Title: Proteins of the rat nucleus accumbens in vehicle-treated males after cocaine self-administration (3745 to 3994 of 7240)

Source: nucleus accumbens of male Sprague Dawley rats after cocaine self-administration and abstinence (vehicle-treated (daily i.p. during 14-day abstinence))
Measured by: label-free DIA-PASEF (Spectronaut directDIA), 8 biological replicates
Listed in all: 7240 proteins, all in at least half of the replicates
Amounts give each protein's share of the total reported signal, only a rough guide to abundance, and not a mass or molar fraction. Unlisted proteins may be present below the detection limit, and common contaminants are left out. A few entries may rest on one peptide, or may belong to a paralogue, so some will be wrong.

Rank,Symbol,Accession,Abundance (ppm)
3745,Pcdh7,Q68HB6,44
3746,Stk11,D4AE59,44
3747,Ubl5,A0A8I6AUP1,44
3748,Ccar1,A0A8I6A183,44
3749,Col4a1,F1MA59,44
3750,Slc30a1,Q62720,44
3751,Lman2,A0A8I5ZK50,44
3752,Micu1,Q6P6Q9,44
3753,C9h2orf72,D4A6R4,44
3754,Spcs3,Q568Z4,44
3755,Nup107,F1LSL2,44
3756,Luc7l3,A0A8I5ZVZ0,44
3757,Phax,Q63068,44
3758,Nars2,A0A8I6A485,44
3759,Kit,A0A0G2JTL4,44
3760,Prrt1,Q6MG82,44
3761,Ntng1,A0A8I5YBS1,44
3762,Shmt1,A0A8I5ZKU9,44
3763,Mpped2,B1WBP0,44
3764,Celf5,D4A8V0,44
3765,Kremen1,A0A8I6A3B6,44
3766,Mrpl51,A0A8I5ZUI9,44
3767,Dyrk1a,Q63470,44
3768,Nap1l5,Q5PPG6,44
3769,Ubl3,Q5BJT2,44
3770,Grm1,P23385,44
3771,Acsf3,D3ZUX7,44
3772,Cers1,F7F646,44
3773,Pkia,P63249,44
3774,Mtmr1,A0A0G2JUZ0,44
3775,Tnpo3,A0A8I6G251,44
3776,Frmd4a,A0A0G2K2R0,44
3777,Tcerg1,A0A8I6AM46,44
3778,Mb21d2,D4ACS3,44
3779,Esyt2,A0A8I6A660,44
3780,Armc8,F1M943,44
3781,B3gat3,A0A8I6AFX5,44
3782,Sqor,B0BMT9,44
3783,Ppp4r3a,A0A8I6ARL9,44
3784,Trmu,D3ZLU4,44
3785,Agpat4,Q924S1,44
3786,Apool2,B5DEK5,44
3787,Strbp,A0A0G2K3L7,44
3788,Tor1a,Q68G38,44
3789,Vps4a,Q793F9,44
3790,Thumpd1,Q5M943,43
3791,Frs3,Q52RG8,43
3792,Hcn3,Q9JKA8,43
3793,Pik3r4,P0C0R5,43
3794,Slc17a8,Q7TSF2,43
3795,Rwdd1,Q99ND9,43
3796,Commd2,D3ZLN7,43
3797,Mboat7,G3V7N6,43
3798,Hddc3,D4A500,43
3799,Ctsl,P07154,43
3800,Npdc1,A0A8I6A5S8,43
3801,C1h15orf40,Q505I4,43
3802,Rhot2,Q7TSA0,43
3803,Timm13,P62076,43
3804,Mvb12b,A0A8I6ABB8,43
3805,ENSRNOG00000063289,A0A8I6A2W7,43
3806,Nhsl2,A0A8I5ZLN0,43
3807,Wrn,F1LTH9,43
3808,Mta1,A0A140TA98,43
3809,Actn3,Q8R4I6,43
3810,Mipep,A0A0G2K4T8,43
3811,Exoc6,O54923,43
3812,Jagn1,Q4KM64,43
3813,Ei24,Q4KM77,43
3814,Ndufaf1,F1LWG4,43
3815,Timm8b,P62078,43
3816,Asic1,P55926,43
3817,Arb2a,A0A1W2Q630,43
3818,Ppcs,D4A6X7,43
3819,Pik3ca,A0A0G2K344,43
3820,C6,Q811M5,43
3821,Paf1,Q4V886,43
3822,Ptges2,D4AE56,43
3823,Seh1l,A0A8I6GIZ4,43
3824,Mtx3,D3ZNK1,43
3825,Numb,Q2LC84,43
3826,Zmat2,A0A8I6AB48,43
3827,Mms19,A0A8I5Y1K6,43
3828,Castor2,G3V665,43
3829,Dnajb12,F7F4L4,43
3830,Kctd8,A6Y7S3,43
3831,Alad,P06214,43
3832,Commd3,Q6P9U3,43
3833,Ddhd1,A0A8I6ADX7,43
3834,Mdk,Q9R1S9,43
3835,Rnase4,O55004,43
3836,C1h19orf12,D3ZWS2,43
3837,Men1,Q9WVR8,43
3838,Mtmr7,A0A0G2K1P1,43
3839,Nt5c3a,A0A8I6AHB0,43
3840,Eif2a,D3ZUV3,43
3841,Hycc1,A0A8I5ZKS4,43
3842,Tle4,Q07141,43
3843,Rgs14,O08773,43
3844,Exoc6b,A0A0G2JYR1,43
3845,Spcs2,D3ZD11,43
3846,Cit,E9PSL7,43
3847,Ripor1,Q4FZU8,43
3848,Pptc7,D4A520,43
3849,Mars2,D4A9V7,43
3850,Dbndd1,Q5M831,43
3851,Mrpl43,D3ZXF8,43
3852,Nop58,Q9QZ86,43
3853,Lnpep,P97629,43
3854,Ecsit,Q5XIC2,43
3855,Tp53i11,A0A8L2QSJ1,42
3856,Cdh18,F1M702,42
3857,Cab39l,Q5XIJ7,42
3858,Gipc1,Q9Z254,42
3859,Zer1,F1LQI6,42
3860,Nek7,D3ZBE5,42
3861,Aqp1,P29975,42
3862,Ccdc127,Q6PEB9,42
3863,Abhd3,D4A3D4,42
3864,Scrn3,A0A0G2K189,42
3865,Smarca2,A0A8I6ARN7,42
3866,Inpp5k,A0A0G2K2Z2,42
3867,Cr1l,Q63135,42
3868,Exoc5,P97878,42
3869,Abracl,A0A8I6G8K6,42
3870,Exoc3,Q62825,42
3871,Mfn1,Q8R4Z9,42
3872,Map2k2,A0A8L2QEI7,42
3873,Spart,E9PT90,42
3874,Xrcc4,A0A8I5Y5Z6,42
3875,Cmtm4,D4A110,42
3876,Pcbd1,P61459,42
3877,Dcc,Q63155,42
3878,Ankrd40,A0A8I6AWD6,42
3879,Sh3bp5l,A0A0G2K734,42
3880,Ufm1,Q5BJP3,42
3881,Smarca5,A0A8I5ZQQ5,42
3882,Glod4,Q5I0D1,42
3883,Chgb,A0A8I6A6A1,42
3884,Nup37,A0A0G2K3M4,42
3885,Ash2l,A0A8I6ASM7,42
3886,Ppia-ps13,A0A8I6AP42,42
3887,Gfer,Q63042,42
3888,Prpf40a,A0A8I5ZVY5,42
3889,Slc39a6,Q4V887,42
3890,Stx3,Q08849,42
3891,Fbl,P22509,42
3892,Cd44,A0A8I5ZKQ4,42
3893,Specc1l,Q2KN99,42
3894,Clptm1l,D4A416,42
3895,Sumo2,P61959,42
3896,Get1,Q6P6S5,42
3897,Arf2,P84082,42
3898,Macroh2a2,B1WC28,42
3899,Mrpl37,Q6AXT0,42
3900,Setd3,G3V6U9,42
3901,Hectd1,A0A8I5ZNU0,42
3902,Srsf10,A0A8I6A795,42
3903,Jup,Q6P0K8,42
3904,Lipt2,D3Z9Z2,42
3905,Mta2,F7F888,42
3906,Uimc1,Q5PQK4,42
3907,Tspan13,Q5FVL6,42
3908,Zwint,Q8VIL3,42
3909,Smc2,D4A5Q2,42
3910,Abcb1a,Q9JK64,42
3911,Dmxl1,A0A8I5ZU67,42
3912,Mrps18b,F6Q5K7,42
3913,Hif1an,B0BNG5,42
3914,Nanp,Q5M969,42
3915,Dnajb3,D3ZAC5,42
3916,Igfn1,A0A8I5ZS10,42
3917,Tex264,A6I2V0,42
3918,Sf3a1,D3ZQM0,42
3919,Pfdn6,Q6MGC4,42
3920,Aarsd1,Q5XI97,42
3921,Mrps5,A0A0G2K591,42
3922,Mifl4,D3ZXK6,42
3923,Armcx3,A0A8I6AF34,42
3924,AABR07058366.1,M0R7H7,42
3925,Tmem177,Q4KM93,42
3926,Gsta6,Q6AXY0,42
3927,Crabp2,P51673,42
3928,Cherp,A0A8I6A953,42
3929,Gstk1,P24473,42
3930,Tmsb10,P63312,42
3931,Mthfr,A0A8I6A4C5,42
3932,Plpp6,Q66H88,42
3933,Rpl37a,P61515,41
3934,Ubl4a,B2GV38,41
3935,Tbl1x,A0A0G2JY80,41
3936,Pik3r1,F1LNG5,41
3937,Frrs1l,D3ZE85,41
3938,Gldc,A0A0G2JUZ5,41
3939,Npc2,F7FJQ3,41
3940,Armc6,B2RYL4,41
3941,Wdr17,A0A0G2JWF6,41
3942,Nf2,Q63648,41
3943,Sugp2,A0A8I6A138,41
3944,Clcn3,P51792,41
3945,Abcf2,A0A096MIV5,41
3946,Itsn2,A0A8I6A8K6,41
3947,Fam120a,D4AB03,41
3948,Dcaf11,Q5M9G8,41
3949,Emc1,A0A8I5ZYA8,41
3950,Kcnip3,Q9JM47,41
3951,Mtcl1,A0A8I6AVZ7,41
3952,Gclm,P48508,41
3953,Rmc1,A0A8I5ZZV3,41
3954,Rtn4ip1,A6K6W3,41
3955,Mbnl1,A0A8I6B1J2,41
3956,Nhlrc3,A0A8I5ZKD4,41
3957,Ehbp1,A0A8I6AC10,41
3958,Col4a2,A0A8I6AHV3,41
3959,Rps29,P62275,41
3960,Tpcn1,Q9WTN5,41
3961,Tamm41,D3ZKT0,41
3962,Fermt3,B2GVB9,41
3963,Brox,Q4V8K5,41
3964,Plppr2,Q6W5G4,41
3965,Lsm4,A0A8I5ZZ77,41
3966,Tia1,A0A8I6ASW3,41
3967,Spag5,A0A8I6A4Y3,41
3968,Cnot7,A6JPV7,41
3969,Tspan9,D4AAV9,41
3970,Agps,Q9EQR2,41
3971,Tnpo2,D3ZER6,41
3972,Psme2,Q63798,41
3973,Khdrbs3,Q9JLP1,41
3974,Tnnt3,A0A0G2KAY2,41
3975,Fmnl2,A0A8I6AV50,41
3976,Syt11,O08835,41
3977,Stam2,Q5XHY7,41
3978,Nwd2,A0A0G2JZT1,41
3979,Kalrn,A0A8I6A0Z4,41
3980,Pcdhgc5,A0A8I5ZRY5,41
3981,Ppip5k2,A0A096MK18,41
3982,Svip,P0C0A9,41
3983,Prpf31,A0A8I6GLQ3,41
3984,Acox1,F1M609,41
3985,Bcap31,A0A0G2JXK2,40
3986,Amfr,A0A0G2K437,40
3987,Emc8,Q5FVL2,40
3988,Tagln2,Q5XFX0,40
3989,Mtus2,A0A0G2K4U7,40
3990,Arl6ip1,Q7TMZ5,40
3991,Dnajb11,Q6TUG0,40
3992,Ssbp1,P28042,40
3993,Rbsn,D3ZL11,40
3994,Mrpl21,A0A8I5ZYV7,40